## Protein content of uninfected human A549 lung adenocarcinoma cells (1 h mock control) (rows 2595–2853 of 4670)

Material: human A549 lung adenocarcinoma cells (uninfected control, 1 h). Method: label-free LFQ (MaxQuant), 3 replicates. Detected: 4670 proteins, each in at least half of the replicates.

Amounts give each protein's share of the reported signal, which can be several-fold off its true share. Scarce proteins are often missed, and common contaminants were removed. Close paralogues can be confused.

gene	accession	share (ppm)	detected in
DNAJC3	Q13217	21	3/3
AFTPH	Q6ULP2	21	3/3
ENO3	P13929	21	3/3
OSBPL9	Q96SU4	21	3/3
CDC16	Q13042	21	3/3
LPCAT3	Q6P1A2	21	3/3
TASOR	Q9UK61	21	3/3
EIPR1	Q53HC9	21	3/3
SAFB2	Q14151	21	3/3
PDZD8	Q8NEN9	21	3/3
SELENBP1	Q13228	21	3/3
TGFBI	Q15582	21	3/3
SUSD2	Q9UGT4	21	3/3
NDUFS7	O75251	21	3/3
VBP1	P61758	21	3/3
TFCP2	Q12800	21	3/3
SCYL2	Q6P3W7	21	3/3
GRAMD1A	Q96CP6	21	3/3
UROD	P06132	21	3/3
ARFGEF1	Q9Y6D6	21	3/3
STAT5B/STAT5A	P51692	21	3/3
FAM91A1	Q658Y4	21	3/3
FNTA	P49354	21	3/3
PHAX	Q9H814	21	3/3
BCKDHA	P12694	21	3/3
DDX20	Q9UHI6	21	3/3
TERF2	Q15554	21	3/3
WASL	O00401	21	3/3
GMFB	P60983	21	3/3
CIT	O14578	21	3/3
ARID2	Q68CP9	21	3/3
RPRD1B	Q9NQG5	20	3/3
ECD	O95905	20	3/3
HSPA12A	O43301	20	3/3
TIMM29	Q9BSF4	20	3/3
MTHFS	P49914	20	3/3
APP	P05067	20	3/3
TJP2	Q9UDY2	20	3/3
GOLGA5	Q8TBA6	20	3/3
TESC	Q96BS2	20	3/3
VKORC1L1	Q8N0U8	20	3/3
EEFSEC	P57772	20	3/3
GTF2E1	P29083	20	3/3
IDI1	Q13907	20	3/3
DIABLO	Q9NR28	20	3/3
CMBL	Q96DG6	20	3/3
RPF1	Q9H9Y2	20	3/3
PNKP	Q96T60	20	3/3
SCLY	Q96I15	20	3/3
ARHGAP18	Q8N392	20	3/3
MRPL53	Q96EL3	20	3/3
SYNM	O15061	20	3/3
CNTN1	Q12860	20	3/3
ELMO2	Q96JJ3	20	3/3
DERL2	Q9GZP9	20	3/3
EIF4E2	O60573	20	3/3
EIF4A2	Q14240	20	3/3
PSMD10	O75832	20	3/3
RPA2	P15927	20	3/3
ARRB2	P32121	20	3/3
RALA	P11233	20	3/3
HEATR5A	Q86XA9	20	3/3
ZCCHC8	Q6NZY4	20	3/3
ARHGAP17	Q68EM7	20	3/3
TMED3	Q9Y3Q3	20	3/3
PUM2	Q8TB72	20	3/3
THOC5	Q13769	20	3/3
PDCD10	Q9BUL8	20	3/3
TRIO	O75962	20	3/3
STXBP1	P61764	20	3/3
LIPA	P38571	20	3/3
SMG8	Q8ND04	20	3/3
MT-ND5	P03915	20	3/3
PPP4R2	Q9NY27	20	3/3
PPP6R1	Q9UPN7	20	3/3
DPYSL3	Q14195	20	3/3
ATG3	Q9NT62	20	3/3
WASH3P/WASH2P/WASHC1	C4AMC7	20	3/3
GOLGA3	Q08378	20	3/3
CLU	P10909	20	3/3
UCHL3	P15374	20	3/3
SLC25A22	Q9H936	20	3/3
SDHC	Q99643	20	3/3
RBBP5	Q15291	20	3/3
FAM136A	Q96C01	20	3/3
PTGS2	P35354	20	3/3
ATP5PB	P24539	20	3/3
COMMD3	Q9UBI1	20	3/3
RABGAP1	Q9Y3P9	20	3/3
MAPK14	Q16539	20	3/3
COPS8	Q99627	20	3/3
ARFGAP2	Q8N6H7	19	3/3
GOSR1	O95249	19	3/3
ABCG2	Q9UNQ0	19	3/3
CFAP20	Q9Y6A4	19	3/3
KRR1	Q13601	19	3/3
RAB4A	P20338	19	3/3
NDUFB3	O43676	19	3/3
MORF4L1	Q9UBU8	19	3/3
OSGEP	Q9NPF4	19	3/3
CERT1	Q9Y5P4	19	3/3
CASP8	Q14790	19	3/3
IMP4	Q96G21	19	3/3
INA	Q16352	19	3/3
UBA5	Q9GZZ9	19	3/3
EXOSC8	Q96B26	19	3/3
GLMN	Q92990	19	3/3
KIDINS220	Q9ULH0	19	3/3
RBM12B	Q8IXT5	19	3/3
LSG1	Q9H089	19	3/3
CAMSAP2	Q08AD1	19	3/3
TAOK1	Q7L7X3	19	3/3
PPP1R8	Q12972	19	3/3
PPIE	Q9UNP9	19	3/3
CCDC22	O60826	19	3/3
LRWD1	Q9UFC0	19	3/3
ADD2	P35612	19	3/3
PTPRF	P10586	19	3/3
MARK2	Q7KZI7	19	3/3
TIMM17B	O60830	19	3/3
DCBLD2	Q96PD2	19	3/3
RBM15	Q96T37	19	3/3
STK39	Q9UEW8	19	3/3
COX7A2	P14406	19	3/3
ALKBH5	Q6P6C2	19	3/3
MPI	P34949	19	3/3
UBE2G1	P62253	19	3/3
MYL1/MYL3	P05976	19	3/3
JPT2	Q9H910	19	3/3
MRPL40	Q9NQ50	19	3/3
DLG1	Q12959	19	3/3
NARS2	Q96I59	19	3/3
PKN2	Q16513	19	3/3
WDR4	P57081	19	3/3
MIA2	Q96PC5	19	3/3
BABAM2	Q9NXR7	19	3/3
CHD1L	Q86WJ1	19	3/3
LMAN2L	Q9H0V9	19	3/3
P3H1	Q32P28	19	3/3
VCPIP1	Q96JH7	19	3/3
RB1	P06400	19	3/3
UBE2S	Q16763	19	3/3
TSPAN3	O60637	19	3/3
SNAP23	O00161	19	3/3
ANKLE2	Q86XL3	19	3/3
BRAT1	Q6PJG6	19	3/3
NDUFAF7	Q7L592	19	3/3
GET4	Q7L5D6	19	3/3
IQGAP2	Q13576	19	3/3
TRRAP	Q9Y4A5	19	3/3
CDK4	P11802	19	3/3
SQLE	Q14534	19	3/3
BTAF1	O14981	19	3/3
SCAF8	Q9UPN6	19	3/3
MTX2	O75431	19	3/3
TOM1L1	O75674	19	3/3
VAV2	P52735	19	3/3
RIOX1	Q9H6W3	19	3/3
S100A13	Q99584	19	3/3
SEC24A	O95486	19	3/3
TSPAN14	Q8NG11	19	3/3
BRCC3	P46736	19	3/3
ARHGAP12	Q8IWW6	19	3/3
ANO6	Q4KMQ2	19	3/3
ACOX3	O15254	19	3/3
KIF21A	Q7Z4S6	18	3/3
EML1	O00423	18	3/3
ACTR10	Q9NZ32	18	3/3
MRPL48	Q96GC5	18	3/3
MRPL2	Q5T653	18	3/3
DOCK10	Q96BY6	18	3/3
PDCD2L	Q9BRP1	18	3/3
SRXN1	Q9BYN0	18	3/3
RFK	Q969G6	18	3/3
STAT6	P42226	18	3/3
NUDCD2	Q8WVJ2	18	3/3
AGL	P35573	18	3/3
PPCS	Q9HAB8	18	3/3
TFB2M	Q9H5Q4	18	3/3
IFIT5	Q13325	18	3/3
BROX	Q5VW32	18	3/3
TSEN34	Q9BSV6	18	3/3
FOXK1	P85037	18	3/3
CDIPT	O14735	18	3/3
LIN7C	Q9NUP9	18	3/3
ZNF579	Q8NAF0	18	3/3
SAMHD1	Q9Y3Z3	18	3/3
VPS4A	Q9UN37	18	3/3
ODR4	Q5SWX8	18	3/3
RBM34	P42696	18	3/3
ACSL1	P33121	18	3/3
DNPH1	O43598	18	3/3
ITPRIP	Q8IWB1	18	3/3
CAMK2G	Q13555	18	3/3
GPAT3	Q53EU6	18	3/3
CDH1	P12830	18	3/3
SPATS2	Q86XZ4	18	3/3
OGFR	Q9NZT2	18	3/3
WDR44	Q5JSH3	18	3/3
DDX31	Q9H8H2	18	3/3
ARHGAP5	Q13017	18	3/3
ERGIC3	Q9Y282	18	3/3
IKBIP	Q70UQ0	18	3/3
CTSC	P53634	18	2/3
GABARAPL2	P60520	18	3/3
BUD31	P41223	18	3/3
FLAD1	Q8NFF5	18	3/3
NT5E	P21589	18	3/3
GINS3	Q9BRX5	18	3/3
CA8	P35219	18	3/3
CLN6	Q9NWW5	18	3/3
TBC1D9B	Q66K14	18	3/3
PPM1A	P35813	18	3/3
NCOA5	Q9HCD5	18	3/3
PRAF2	O60831	18	3/3
PSMF1	Q92530	18	3/3
TELO2	Q9Y4R8	17	3/3
GOLIM4	O00461	17	3/3
MTCL1	Q9Y4B5	17	3/3
ERBIN	Q96RT1	17	3/3
DCUN1D5	Q9BTE7	17	3/3
DBT	P11182	17	3/3
ELOVL5	Q9NYP7	17	3/3
FAM3C	Q92520	17	3/3
APPL1	Q9UKG1	17	3/3
MICU2	Q8IYU8	17	3/3
MSRA	Q9UJ68	17	3/3
PSMG2	Q969U7	17	3/3
GHITM	Q9H3K2	17	3/3
TIMM17A	Q99595	17	3/3
FTL	P02792	17	3/3
MALT1	Q9UDY8	17	3/3
LPGAT1	Q92604	17	3/3
VAMP7	P51809	17	3/3
TTC27	Q6P3X3	17	3/3
PPT1	P50897	17	3/3
MRPL46	Q9H2W6	17	3/3
CHAMP1	Q96JM3	17	3/3
CLTCL1	P53675	17	3/3
MRPS18A	Q9NVS2	17	3/3
TAP2	Q03519	17	3/3
TMEM126A	Q9H061	17	3/3
PPP4R1	Q8TF05	17	3/3
LAMTOR1	Q6IAA8	17	3/3
DHX38	Q92620	17	3/3
NUP58	Q9BVL2	17	3/3
ERGIC2	Q96RQ1	17	3/3
MAPK3	P27361	17	3/3
CHMP2A	O43633	17	3/3
DBR1	Q9UK59	17	3/3
GOLT1B	Q9Y3E0	17	3/3
AFG2A	Q8NB90	17	3/3
GATAD2B	Q8WXI9	17	3/3
TMTC3	Q6ZXV5	17	3/3
EXOSC6	Q5RKV6	17	3/3
UTP11	Q9Y3A2	17	3/3
DOCK7	Q96N67	17	3/3
PUM1	Q14671	17	3/3
LRSAM1	Q6UWE0	17	3/3